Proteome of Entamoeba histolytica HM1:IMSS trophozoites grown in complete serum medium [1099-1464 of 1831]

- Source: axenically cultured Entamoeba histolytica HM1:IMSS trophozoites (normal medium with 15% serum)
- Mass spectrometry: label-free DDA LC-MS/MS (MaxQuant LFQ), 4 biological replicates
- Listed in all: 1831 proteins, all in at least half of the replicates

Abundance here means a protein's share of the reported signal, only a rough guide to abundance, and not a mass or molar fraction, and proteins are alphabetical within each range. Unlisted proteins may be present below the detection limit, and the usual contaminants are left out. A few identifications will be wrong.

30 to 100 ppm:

| gene name | accession | description |
| --- | --- | --- |
| CL6EHI_049430 | Q4EW66 | Protein tyrosine phosphatase A |
| CL6EHI_073440 | Q1EQ58 | ADP ribosylation factor putative |
| CL6EHI_148630 | Q1EQ47 | EhSec24B |
| EHI_001830 | C4M5J7 | GPI transamidase component PIG-T |
| EHI_001910 | C4M5K5 | Ras GTPase-activating protein, putative |
| EHI_005860 | C4M2M1 | UBA domain-containing protein |
| EHI_007940 | C4LYD1 | V-type proton ATPase subunit F |
| EHI_008450 | C4M0M1 | Uncharacterized protein |
| EHI_009630 | C4LZ37 | Ran-binding protein, putative |
| EHI_010300 | C4LYS7 | EH domain-containing protein |
| EHI_010670 | C4LYV4 | Regulator of g protein signaling domain containing protein |
| EHI_010710 | C4LYV8 | Uncharacterized protein |
| EHI_011940 | C4LTI8 | dolichyl-diphosphooligosaccharide--protein glycotransferase |
| EHI_012030 | C4LTJ7 | Rab family GTPase |
| EHI_013220 | C4LX88 | Eukaryotic translation initiation factor 4E, putative |
| EHI_019640 | B1N4N4 | Caldesmon, putative |
| EHI_022880 | C4LUK1 | Autophagy protein 5 |
| EHI_023480 | C4LUQ7 | AP5B1 C-terminal domain-containing protein |
| EHI_023890 | C4M7J1 | Nuclear movement protein, putative |
| EHI_027640 | C4M1V0 | Cell cycle-associated GTPase, putative |
| EHI_035410 | C4LXX2 | Uncharacterized protein |
| EHI_035430 | C4LXX4 | Uncharacterized protein |
| EHI_035790 | C4LY06 | BAR domain-containing protein |
| EHI_036510 | C4M8F4 | Histidine ammonia-lyase |
| EHI_037810 | C4M851 | Uncharacterized protein |
| EHI_038870 | C4LZQ9 | Rho guanine nucleotide exchange factor, putative |
| EHI_040340 | C4M2G3 | Uncharacterized protein |
| EHI_044360 | C4M783 | Uncharacterized protein |
| EHI_044470 | B1N2G7 | non-specific serine/threonine protein kinase |
| EHI_044770 | C4LT96 | 60S ribosomal protein L32, putative |
| EHI_049330 | C4LUD5 | Proteasome subunit beta |
| EHI_049350 | C4LUD7 | Wntless-like transmembrane domain-containing protein |
| EHI_049940 | C4LUJ2 | Ubiquitin carboxyl-terminal hydrolase |
| EHI_050500 | C4LTS3 | MPN domain-containing protein |
| EHI_050590 | C4LTT1 | Uncharacterized protein |
| EHI_050740 | C4LTU4 | asparaginase |
| EHI_051760 | C4LY71 | Alpha-actinin |
| EHI_051810 | C4LY75 | Uncharacterized protein |
| EHI_051890 | C4LY80 | Serine/threonine-protein phosphatase |
| EHI_052160 | C4M856 | Glutamate-rich WD repeat-containing protein 1 |
| EHI_052810 | C4M3S0 | Mannose-1-phosphate guanylyltransferase, putative |
| EHI_053040 | C4M3C2 | non-specific serine/threonine protein kinase |
| EHI_055400 | B1N4I3 | proton-translocating NAD(P)(+) transhydrogenase |
| EHI_064620 | C4M0C8 | Uncharacterized protein |
| EHI_065250 | C4M6K3 | Lecithin:cholesterol acyltransferase, putative |
| EHI_065630 | C4LZX9 | Protein DEK |
| EHI_068190 | C4LU12 | Leucine-rich repeat containing protein |
| EHI_068320 | C4LU25 | Glycerophosphoryl diester phosphodiesterase, putative |
| EHI_068670 | C4LU57 | Uncharacterized protein |
| EHI_070680 | C4M5S0 | Uncharacterized protein |
| EHI_072110 | C4M614 | Guanine nucleotide exchange factor |
| EHI_073580 | C4LXL8 | Leucine-rich repeat containing protein |
| EHI_075660 | C4M998 | CAAX prenyl protease |
| EHI_079900 | C4M2L1 | tRNA-guanine(15) transglycosylase-like domain-containing protein |
| EHI_084660 | C4M1J7 | Saposin B-type domain-containing protein |
| EHI_084680 | C4M1J9 | 4-alpha-glucanotransferase |
| EHI_087740 | C4LXV4 | Rap GTPase-activating protein |
| EHI_090250 | C4M8H3 | Formin homology 2 domain containing protein |
| EHI_090430 | C4M8L9 | Sulfotransferase |
| EHI_091070 | C4M7P4 | RuvB-like helicase |
| EHI_091510 | C4M9D9 | PH domain containing protein |
| EHI_093950 | C4LYI6 | GDP-Man:Man(3)GlcNAc(2)-PP-Dol alpha-1,2-mannosyltransferase |
| EHI_095200 | C4M4T2 | Uncharacterized protein |
| EHI_095870 | C4M3E4 | Serine-threonine rich protein |
| EHI_096250 | C4LWD8 | ER membrane protein complex subunit 1 |
| EHI_096560 | C4LWG8 | phosphatidylinositol 3-kinase |
| EHI_096650 | C4LWH7 | Histone H3, putative |
| EHI_097870 | C4M487 | Uncharacterized protein |
| EHI_098230 | C4LXA6 | peptidyl-tRNA hydrolase |
| EHI_098350 | C4LXB8 | Deoxyhypusine synthase, putative |
| EHI_098510 | C4LXD1 | Serine-threonine-isoleucine rich protein |
| EHI_100290 | C4M0V0 | Rap/Ran GTPase-activating protein, putative |
| EHI_101250 | C4M8B6 | Serine/threonine-protein kinase, putative |
| EHI_102940 | C4MAY8 | Ribosome assembly factor mrt4 |
| EHI_103450 | C4LVI9 | Actin binding protein, putative |
| EHI_103560 | C4LVK0 | COP9 signalosome complex subunit 3, putative |
| EHI_103850 | C4LVM7 | Proteasome regulatory subunit, putative |
| EHI_104470 | C4LZ58 | Phosducin-like protein |
| EHI_104740 | C4LZ82 | Uncharacterized protein |
| EHI_105170 | C4M122 | Uncharacterized protein |
| EHI_105770 | C4M9H4 | Signal peptidase complex subunit 2 |
| EHI_106330 | C4M397 | Nitroreductase family protein |
| EHI_107930 | B1N4G5 | Uncharacterized protein |
| EHI_109120 | B1N607 | AIG1 family protein, putative |
| EHI_113970 | C4M8W3 | Glycerophosphoryl diester phosphodiesterase, putative |
| EHI_114140 | C4M421 | Axoneme associated protein |
| EHI_118040 | C4LYY8 | Molybdenum cofactor synthesis protein3, putative |
| EHI_119340 | C4M4Y2 | Nucleosome assembly protein, putative |
| EHI_124400 | C4LZH6 | Thioredoxin, putative |
| EHI_125710 | C4LVV8 | Uncharacterized protein |
| EHI_126040 | C4LVY9 | TBC1 domain family member 23 |
| EHI_126270 | C4LW12 | Ras GTPase-activating protein, putative |
| EHI_126900 | C4LWW6 | Chitin synthase export chaperone |
| EHI_127160 | C4LWY9 | Ribonuclease, putative |
| EHI_127240 | C4LWZ7 | diphthine methyl ester synthase |
| EHI_127250 | B1N2U3 | PH domain-containing protein |
| EHI_130880 | C4LXF6 | Uncharacterized protein |
| EHI_131260 | C4LXJ2 | Ras guanine nucleotide exchange factor, putative |
| EHI_135190 | C4M105 | Protein kinase, putative |
| EHI_136350 | C4M2A4 | Activator of Hsp90 ATPase AHSA1-like N-terminal domain-containing protein |
| EHI_136460 | C4M2B5 | Rho-GAP domain-containing protein |
| EHI_138460 | C4M3I8 | Papain family cysteine protease domain containing protein |
| EHI_138750 | C4M4I1 | Tyrosine kinase, putative |
| EHI_139040 | C4M4J4 | Wntless-like transmembrane domain-containing protein |
| EHI_139960 | C4M954 | Rap/Ran GTPase activating protein, putative |
| EHI_140280 | C4M476 | RhoGAP domain containing protein |
| EHI_142090 | C4LW54 | RNA polymerase subunit Rpb5, putative |
| EHI_145610 | B1N3Z3 | Uncharacterized protein |
| EHI_146520 | C4MA08 | HEAT repeat domain containing protein |
| EHI_146980 | C4M8S9 | Small glutamine-rich tetratricopeptide repeat-containing protein |
| EHI_148540 | C4LT24 | SEP domain-containing protein |
| EHI_148750 | C4LT43 | Syntaxin, putative |
| EHI_148760 | C4LT44 | tRNA (guanine(26)-N(2))-dimethyltransferase |
| EHI_150120 | C4M215 | Uncharacterized protein |
| EHI_151250 | C4LSG8 | Dedicator of cytokinesis protein |
| EHI_151440 | C4LSI6 | Cysteine proteinase, putative |
| EHI_152970 | C4LS90 | PB1 domain-containing protein |
| EHI_153660 | C4LSE8 | ER membrane protein complex subunit 2 |
| EHI_153720 | C4LSF2 | Long-chain-fatty-acid--CoA ligase, putative |
| EHI_156330 | C4M4D3 | Uncharacterized protein |
| EHI_157890 | C4M2C0 | Rab family GTPase |
| EHI_158120 | C4M2D1 | Uncharacterized protein |
| EHI_161640 | C4MBF5 | Uncharacterized protein |
| EHI_161860 | C4M6M9 | NGG1-interacting factor 3, putative |
| EHI_161890 | C4M6N2 | SPRY domain protein |
| EHI_161930 | C4M6N6 | Uncharacterized protein |
| EHI_163740 | C4M3V4 | Ribosome biogenesis protein BOP1 homolog |
| EHI_164750 | C4M1W8 | 26S proteasome non-ATPase regulatory subunit 14, putative |
| EHI_165770 | C4MBF1 | G domain-containing protein |
| EHI_170010 | C4M1C3 | Probable acetate kinase |
| EHI_170050 | C4M1C7 | CUE domain-containing protein |
| EHI_174940 | C4LZL9 | Nucleolar GTP-binding protein 1 |
| EHI_175450 | C4M3B2 | ABC-type xenobiotic transporter |
| EHI_179320 | C4M9X2 | Wntless-like transmembrane domain-containing protein |
| EHI_179810 | C4M632 | Phosphomannomutase |
| EHI_182530 | C4LV34 | Selenoprotein F/M domain-containing protein |
| EHI_183280 | C4LV99 | DnaJ family protein |
| EHI_184220 | C4M9Z8 | SHSP domain-containing protein |
| EHI_185290 | C4M3Z7 | Ran GTPase-activating protein, putative |
| EHI_185430 | C4M8D5 | Amino acid transporter, putative |
| EHI_186740 | C4LVP1 | PX domain-containing protein |
| EHI_186950 | C4LVR2 | Protein phosphatase domain-containing protein |
| EHI_188120 | C4M186 | Uncharacterized protein |
| EHI_188170 | C4M191 | Uncharacterized protein |
| EHI_192520 | C4M1H2 | Transcriptional coactivator, putative |
| EHI_194450 | C4LZV8 | ATP-dependent (S)-NAD(P)H-hydrate dehydratase |
| EHI_194470 | C4LZV9 | VHS domain-containing protein |
| EHI_197020 | C4LVB9 | Signal peptidase complex catalytic subunit SEC11 |
| EHI_197340 | C4LVF0 | Sulfotransferase, putative |
| EHI_198770 | C4LWS3 | ADP-ribosylglycohydrolase, putative |
| EHI_198880 | C4LWT4 | Proliferating-cell nucleolar antigen p120, putative |
| EHI_199960 | C4M7L1 | Inosine-uridine preferring nucleoside hydrolase, putative |
| EhRabC5 | Q5NT39 | Rab family GTPase |
| EhRabF1 | Q9BLE7 | Rab family GTPase |
| EhRabM1 | Q5NT17 | Rab family GTPase |
| EhRabM2 | Q5NT16 | Rab family GTPase |
| EhRabX7 | Q5NT09 | Rab family GTPase |
| LYS1 | Q27650 | Lysozyme 1 |
| Q1EPZ8 | Q1EPZ8 | EhSyntaxin F |
| Q1EQ11 | Q1EQ11 | AP complex subunit sigma |
| Q1EQ12 | Q1EQ12 | AP complex subunit sigma |
| Q1EQ35 | Q1EQ35 | Coatomer subunit gamma |

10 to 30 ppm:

| gene | protein id | description |
| --- | --- | --- |
| CaBP1 | P38505 | Calcium-binding protein 1 |
| CL6EHI_170450 | Q9BI13 | Uncharacterized protein |
| EhFTalpha | Q76L90 | Protein farnesyltransferase/geranylgeranyltransferase type-1 subunit alpha |
| EHI_000280 | C4LZ91 | L-type lectin-like domain-containing protein |
| EHI_000470 | C4LZ98 | Uncharacterized protein |
| EHI_001080 | C4M1I8 | Peptidase M3A/M3B catalytic domain-containing protein |
| EHI_004350 | C4LYP8 | Uncharacterized protein |
| EHI_006800 | C4M0F3 | non-specific serine/threonine protein kinase |
| EHI_006910 | C4M0G4 | Myb-like domain-containing protein |
| EHI_007320 | C4M7C7 | Ribosome quality control complex subunit 2 |
| EHI_008370 | C4M0L3 | Uncharacterized protein |
| EHI_009410 | C4LZ19 | T-cell immunomodulatory protein TIP C2 domain-containing protein |
| EHI_009470 | C4LZ24 | RNA recognition motif domain containing protein |
| EHI_010010 | C4M0R5 | Uncharacterized protein |
| EHI_010040 | C4M0R8 | Vta1/callose synthase N-terminal domain-containing protein |
| EHI_011510 | C4M9I7 | non-specific serine/threonine protein kinase |
| EHI_011660 | B1N2H9 | Calponin-homology (CH) domain-containing protein |
| EHI_012050 | C4LTJ8 | Melanocyte prolifeating gene 1, putative |
| EHI_015420 | B1N399 | Uncharacterized protein |
| EHI_017610 | C4M3G6 | Dedicator of cytokinesis protein |
| EHI_017630 | C4M3G8 | GTPase-activator protein for Ras family GTPase |
| EHI_021190 | C4M035 | Uncharacterized protein |
| EHI_022940 | C4LUK7 | DNA-directed RNA polymerase subunit beta |
| EHI_022980 | C4LUL1 | Ubiquitin-like protein |
| EHI_024450 | C4M0I7 | Protein tyrosine phosphatase, putative |
| EHI_024510 | C4M0J3 | Memo family protein |
| EHI_025090 | C4MB19 | Long-chain-fatty-acid--CoA ligase, putative |
| EHI_025470 | C4M334 | SPRY domain-containing protein |
| EHI_027610 | C4M1U7 | Zinc-ribbon domain-containing protein |
| EHI_028900 | C4M4V6 | Dolichyl-diphosphooligosaccharide--protein glycosyltransferase 48 kDa subunit |
| EHI_029090 | C4M4W6 | Uncharacterized protein |
| EHI_030790 | C4M1E8 | Uncharacterized protein |
| EHI_030900 | C4M1F7 | Rap/Ran GTPase-activating protein, putative |
| EHI_031370 | C4M4L4 | Helicase C-terminal domain-containing protein |
| EHI_035270 | C4M4Y7 | Uncharacterized protein |
| EHI_035630 | C4LXZ3 | ADF-H domain-containing protein |
| EHI_035650 | C4LXZ5 | ribose-phosphate diphosphokinase |
| EHI_035720 | C4LY01 | Uncharacterized protein |
| EHI_035820 | C4LY09 | Uncharacterized protein |
| EHI_035980 | C4M7F7 | Uncharacterized protein |
| EHI_036520 | C4M8F5 | Importin beta, putative |
| EHI_036630 | C4M5F9 | Uncharacterized protein |
| EHI_037230 | C4M7P0 | Chaperone protein dnaK, putative |
| EHI_038570 | C4LZP1 | DNA-directed RNA polymerases I, II, and III subunit RPABC3 |
| EHI_040280 | C4M2F7 | Eukaryotic translation initiation factor 4E, putative |
| EHI_040360 | C4M2G5 | RuvB-like helicase |
| EHI_044210 | C4M793 | Monoglyceride lipase, putative |
| EHI_044230 | C4M785 | Elongation factor-1alpha, putative |
| EHI_044640 | C4LT85 | non-specific serine/threonine protein kinase |
| EHI_045440 | C4LTF7 | ubiquitinyl hydrolase 1 |
| EHI_049400 | C4LUE2 | Chaperone proteinDNAJ, putative |
| EHI_049610 | C4LUG2 | Guanine nucleotide exchange factor |
| EHI_050510 | C4LTS4 | Uncharacterized protein |
| EHI_050800 | C4LTV0 | Papain family cysteine protease domain containing protein |
| EHI_052150 | C4M855 | small monomeric GTPase |
| EHI_052870 | B1N3L7 | ENTH domain protein, putative |
| EHI_055640 | C4M7A6 | Zinc finger protein, putative |
| EHI_055690 | C4M7B1 | Uncharacterized protein |
| EHI_055830 | B1N2M7 | rRNA processing protein, putative |
| EHI_058460 | C4M5F3 | GTP-binding protein, putative |
| EHI_060380 | C4M6J3 | Grainin, putative |
| EHI_065830 | C4LZZ9 | Density-regulated protein, putative |
| EHI_068030 | C4LTZ9 | type I protein arginine methyltransferase |
| EHI_068680 | C4LU58 | Nucleolar phosphoprotein Nopp34, putative |
| EHI_074060 | C4M2Z5 | Rap/Ran GTPase-activating protein, putative |
| EHI_074070 | C4M2Z6 | TLDc domain-containing protein |
| EHI_074100 | C4M2Z9 | Rab GDP dissociation inhibitor, putative |
| EHI_074770 | C4M9F1 | Proteasome regulatory subunit, putative |
| EHI_075850 | C4M885 | Guanine nucleotide exchange factor |
| EHI_078260 | C4M541 | HEAT repeat domain containing protein |
| EHI_078290 | C4M548 | AVL9/DENND6 domain-containing protein |
| EHI_078560 | C4M4E5 | RNA helicase |
| EHI_078740 | C4M4E9 | Rho guanine nucleotide exchange factor, putative |
| EHI_081420 | C4M5A1 | Sec6 protein, putative |
| EHI_081660 | C4M686 | Uncharacterized protein |
| EHI_082500 | C4M6A1 | FACT complex subunit SSRP1 |
| EHI_083580 | C4M942 | Peptidyl-prolyl cis-trans isomerase |
| EHI_088070 | C4M6R5 | Putative rRNA methyltransferase |
| EHI_092360 | C4LUZ9 | Uncharacterized protein |
| EHI_092660 | C4LV26 | RRP12 HEAT domain-containing protein |
| EHI_093710 | C4LYG2 | CXXC-rich protein |
| EHI_093920 | C4LYI3 | C2 domain-containing protein |
| EHI_094000 | C4LYJ1 | Small GTPase |
| EHI_094010 | C4LYJ2 | PWWP domain-containing protein |
| EHI_095150 | C4M4S8 | Mitochondrial carrier protein, putative |
| EHI_095830 | C4M3E0 | Biogenesis of lysosome-related organelles complex 1 subunit 1 |
| EHI_096360 | C4LWE9 | Uncharacterized protein |
| EHI_097470 | C4M930 | HEAT repeat domain containing protein |
| EHI_097910 | B1N3N4 | Biogenesis of lysosome-related organelles complex 1 subunit 2 |
| EHI_097980 | B1N3N6 | NUC153 domain-containing protein |
| EHI_098810 | C4M883 | Ribosome biogenesis regulatory protein |
| EHI_103750 | C4LVL7 | Nucleosome assembly protein, putative |
| EHI_104410 | C4LZ52 | Pumilio family RNA-binding protein |
| EHI_104430 | C4LZ54 | BRCT domain-containing protein |
| EHI_105110 | C4M116 | ENTH domain protein, putative |
| EHI_105970 | B1N5V9 | Diacylglycerol cholinephosphotransferase, putative |
| EHI_107070 | C4M148 | Metallo-beta-lactamase superfamily protein |
| EHI_107130 | C4M154 | Uncharacterized protein |
| EHI_108730 | C4M837 | Uncharacterized protein |
| EHI_110010 | C4M3L9 | Protein kinase, putative |
| EHI_110360 | C4LU88 | Uncharacterized protein |
| EHI_110530 | C4LUA2 | Chaperone DnaJ C-terminal domain-containing protein |
| EHI_111790 | C4M577 | LIM zinc finger domain containing protein |
| EHI_112820 | C4M9M1 | TLDc domain-containing protein |
| EHI_113430 | C4M9W1 | Ras guanine nucleotide exchange factor, putative |
| EHI_113590 | B1N4L3 | Uncharacterized protein |
| EHI_114340 | C4M8M9 | Acetylornithine deacetylase, putative |
| EHI_115380 | C4M8E9 | Aminopeptidase, putative |
| EHI_117050 | B1N624 | Aminoglycoside 3'-phosphotransferase, putative |
| EHI_118080 | C4LYZ2 | Protein kinase, putative |
| EHI_118810 | C4LYM9 | Protein kinase domain containing protein |
| EHI_118910 | C4LYN9 | guanylate kinase |
| EHI_119930 | C4M987 | Protein kinase domain containing protein |
| EHI_124510 | C4LZI7 | Uncharacterized protein |
| EHI_124530 | C4LZI8 | HEAT repeat domain containing protein |
| EHI_124580 | C4LZJ2 | UDP-N-acetylglucosamine transporter, putative |
| EHI_125170 | C4M620 | DEAD/DEAH box helicase, putative |
| EHI_125760 | C4LVW3 | C2 NT-type domain-containing protein |
| EHI_126950 | C4LWX1 | Uncharacterized protein |
| EHI_127220 | C4LWZ5 | Synapsin, putative |
| EHI_129310 | C4M9W4 | MMS19 nucleotide excision repair protein |
| EHI_129820 | C4M5P9 | Phosphoglycerate mutase family protein |
| EHI_130740 | C4LXF2 | TLDc domain-containing protein |
| EHI_131020 | C4LXH0 | Translation initiation factor eIF2B subunit epsilon |
| EHI_131140 | C4LXI2 | PX domain-containing protein |
| EHI_131200 | C4LXI8 | Signal recognition particle subunit SRP72 |
| EHI_136200 | C4M2A0 | Ser/thr protein phosphatase family protein |
| EHI_137920 | C4LZF3 | Wntless-like transmembrane domain-containing protein |
| EHI_138350 | C4M3H7 | Uncharacterized protein |
| EHI_140140 | C4M463 | Gtpase activating protein, putative |
| EHI_140320 | C4M480 | Protein kinase, putative |
| EHI_140680 | C4M3P0 | Uncharacterized protein |
| EHI_142220 | C4LW66 | Uncharacterized protein |
| EHI_144710 | C4MA01 | Uncharacterized protein |
| EHI_146200 | C4M3R2 | Septum formation protein maf, putative |
| EHI_146380 | C4M9C5 | Oxidoreductase, short chain dehydrogenase/reductase family |
| EHI_148360 | C4LT06 | Thioredoxin domain-containing protein |
| EHI_151310 | C4LSH4 | U6 snRNA-associated Sm-like protein LSm3, putative |
| EHI_151550 | C4LSJ6 | Uncharacterized protein |
| EHI_153150 | C4LSA7 | RhoGAP domain containing protein |
| EHI_153290 | C4LSC0 | Right handed beta helix domain-containing protein |
| EHI_153770 | C4LSF7 | Phosphatidylinositol-4-phosphate 5-kinase, putative |
| EHI_155310 | C4LW84 | Uncharacterized protein |
| EHI_159570 | C4LX38 | Mob1/phocein family protein |
| EHI_162550 | C4MAP1 | Vesicular integral membrane protein VIP36, putative |
| EHI_163570 | C4M3T8 | Uncharacterized protein |
| EHI_163580 | C4M3T9 | Actin, putative |
| EHI_163600 | C4M3U1 | VPS9 domain-containing protein |
| EHI_165220 | C4M203 | BRO1 domain-containing protein |
| EHI_166360 | C4M7E3 | Uncharacterized protein |
| EHI_167020 | C4LYA4 | Rad9 protein |
| EHI_167090 | B1N310 | Uncharacterized protein |
| EHI_168230 | C4M4Q9 | Uncharacterized protein |
| EHI_168300 | C4M4P0 | Uncharacterized protein |
| EHI_168600 | C4MBH0 | Rab family GTPase |
| EHI_169320 | C4M249 | Serine/threonine-protein kinase TOR |
| EHI_169860 | C4M1A9 | Metallo-beta-lactamase family protein |
| EHI_170020 | C4M1C4 | Beta-galactosidase, putative |
| EHI_170170 | C4M1D9 | Ral GTPase-activating protein subunit alpha/beta N-terminal domain-containing protein |
| EHI_170310 | B1N441 | TBC1 domain family member 5, putative |
| EHI_170600 | C4M6V3 | Ras guanine nucleotide exchange factor, putative |
| EHI_171760 | C4MAH1 | Importin N-terminal domain-containing protein |
| EHI_172130 | C4MAE1 | RhoGAP domain containing protein |
| EHI_173410 | C4M6H8 | Mucin-2, putative |
| EHI_174140 | C4M262 | Ras-GAP domain-containing protein |
| EHI_175030 | C4LZM8 | RNA helicase |
| EHI_175410 | C4M3A8 | Inositol-1-monophosphatase |
| EHI_176590 | C4MB74 | AIG1 family protein, putative |
| EHI_176850 | C4MB02 | GRIP domain-containing protein |
| EHI_177030 | C4LY28 | SGNH hydrolase-type esterase domain-containing protein |
| EHI_177620 | C4LY16 | Calcium binding family protein |
| EHI_177640 | C4LY17 | Uncharacterized protein |
| EHI_178910 | C4LUV5 | Uracil-DNA glycosylase |
| EHI_179380 | C4M9X8 | Signal recognition particle 9 kDa protein |
| EHI_179980 | C4M649 | 60S acidic ribosomal protein P2, putative |
| EHI_180410 | C4M290 | Uncharacterized protein |
| EHI_182980 | B1N2P1 | Uncharacterized protein |
| EHI_186020 | C4MAB3 | DNA-directed RNA polymerase subunit beta |
| EHI_187220 | C4LVT9 | WD domain containing protein |
| EHI_188790 | C4M2U6 | Pyridoxal phosphate homeostasis protein |
| EHI_188840 | C4M2V1 | Calponin-homology (CH) domain-containing protein |
| EHI_188850 | C4M2V2 | Uncharacterized protein |
| EHI_189900 | C4M721 | MHD domain-containing protein |
| EHI_191910 | C4LWU3 | Double-stranded DNA-binding domain containing protein |
| EHI_192760 | C4M916 | Copine, putative |
| EHI_192780 | C4M917 | RNA recognition motif domain containing protein |
| EHI_193390 | C4M4U3 | Heat shock protein, Hsp20 family, putative |
| EHI_194410 | C4LZV4 | Isopentenyl-diphosphate delta-isomerase, putative |
| EHI_197120 | C4LVC9 | Protein phosphatase, putative |
| EHI_197790 | C4M8K1 | PH-protein kinase domain containing protein |
| EHI_200820 | C4M3Y7 | Ubiquitin carboxyl-terminal hydrolase, putative |
| EHI_201210 | C4M6Q0 | Sir2 family transcriptional regulator, putative |
| EHI_201280 | C4M6Q7 | TLDc domain-containing protein |
| EhRabC7 | Q5NT37 | Rab family GTPase |
| EhRabX10 | Q5NT06 | Rab family GTPase |
| EhRabX24 | Q5NSZ2 | Rab family GTPase |
| EhRabX35 | Q5NSY1 | Rab family GTPase |
| EhRabX36 | Q5NSX9 | GTP-binding protein ehRabx36 putative |
| Q1EPZ7 | Q1EPZ7 | EhSyntaxin G |
| Q6RCM0 | Q6RCM0 | DNA topoisomerase 2 |
| Q6S4W2 | Q6S4W2 | Thymidine kinase |
| Q8WQT5 | Q8WQT5 | Alpha-1,4 glucan phosphorylase |
| rac1 | Q26334 | non-specific serine/threonine protein kinase |
| RPL4 | O15594 | Large ribosomal subunit protein uL4 |